Title: vit-1 Vitellogenin-1 in Caenorhabditis elegans

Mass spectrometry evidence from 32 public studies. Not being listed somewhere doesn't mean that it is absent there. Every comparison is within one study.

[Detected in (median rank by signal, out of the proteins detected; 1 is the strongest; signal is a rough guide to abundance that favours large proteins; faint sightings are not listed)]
- embryo | rank 42 of 1900 (1 study)
- gravid adult | rank 85 of 3400 (1 study)
- whole animal | rank 140 of 4300 (5 studies, 15 to 590)
- intestine | rank 100 of 2100 (1 study)
- whole organism | rank 140 of 3800 (7 studies, 85 to 500)
- germline | rank 70 of 720 (1 study)
- gonad | rank 160 of 2500 (1 study)
- whole body | rank 200 of 3300 (10 studies, middle half 170 to 430)
- adult worm | rank 180 of 2100 (1 study)
- whole worm | rank 150 of 1400 (1 study)
- young adult | rank 210 of 1100 (3 studies, 94 to 290)
- whole body (Caenorhabditis elegans with Salmonella enterica) | rank 140 of 320 (1 study)
- L4 larva | rank 3400 of 6000 (1 study)

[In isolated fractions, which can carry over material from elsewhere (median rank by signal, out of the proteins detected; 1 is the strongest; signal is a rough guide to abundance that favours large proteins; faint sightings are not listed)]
- whole animal, insoluble fraction | rank 78 of 3900 (1 study)
- whole animal, polysomes | rank 110 of 2900 (1 study)
- whole-animal lysate, soluble fraction | rank 870 of 4000 (1 study)

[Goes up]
- single whole adult Caenorhabditis elegans worms | adult day 10 vs adult day 1 | 3.2x (n=10)
- single whole adult Caenorhabditis elegans worms | adult day 5 vs adult day 1 | 5.7x (n=11)
- whole adult Caenorhabditis elegans worms fed E. coli HT115 | adult day 12 vs adult day 2, both control RNAi | 6x (n=5)

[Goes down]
- single whole aged Caenorhabditis elegans worms | mobility class C vs mobility class A | 4.3x (n=10)
- single whole aged Caenorhabditis elegans worms | mobility class C vs mobility class B | 4.3x (n=10)
- polysome fraction of Caenorhabditis elegans | GCN1 mutant vs wild type, young | 1.9x (n=3)
- insoluble protein aggregates from Caenorhabditis elegans | day 6 vs day 0, wild type | 4.8x (n=3)
- whole Caenorhabditis elegans worms | ufd-3 mutant vs wild type | 1.7x (n=3)
- soluble fraction of lysate from non-synchronized hsp-17 deletion Caenorhabditis elegans heated at 37 °C | added Hsp17 vs no added chaperone | 1.6x (n=4)
- insoluble fraction of lysate from non-synchronized hsp-17 deletion Caenorhabditis elegans heated at 37 °C | added Hsp16.2 vs no added chaperone | 3.7x (n=4)
- whole adult Caenorhabditis elegans worms fed E. coli HT115 | tif-1A RNAi vs control RNAi at adult day 12 | 2.6x (n=5)
- whole adult Caenorhabditis elegans wild-type N2 worms | Pseudomonas aeruginosa PA14 infection vs E. coli OP50 in wild-type worms | 7.2x (n=5)
- whole adult Caenorhabditis elegans npr-8 mutant worms | Pseudomonas aeruginosa PA14 infection vs E. coli OP50 in npr-8 mutant worms | 5.5x (n=5)
- whole adult wild-type Caenorhabditis elegans worms | 15 °C vs 20 °C, both vehicle control (HCl) | 1.8x (n=4)
- whole 4-day-old adult Caenorhabditis elegans EG1285 unc-47p::GFP GABAergic reporter worms | 200 µg/mL silica nanoparticles vs water mock control | 3.3x (n=6)
- whole wild-type Caenorhabditis elegans worms grown on E. coli | metformin (100 mM) vs untreated, in wild-type worms | 3x (n=3)
- whole day-5 adult Caenorhabditis elegans (smg-1 background strain PD8120) grown at 25°C | D76N β2-microglobulin expression vs control strain | 2.5x (n=3)

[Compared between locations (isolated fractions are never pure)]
- Caenorhabditis elegans | gonad vs intestine, single-worm tissue | 2.2x lower (n=6)
- Caenorhabditis elegans | gonad vs intestine, tissue pooled from five worms | 2.8x lower (n=4)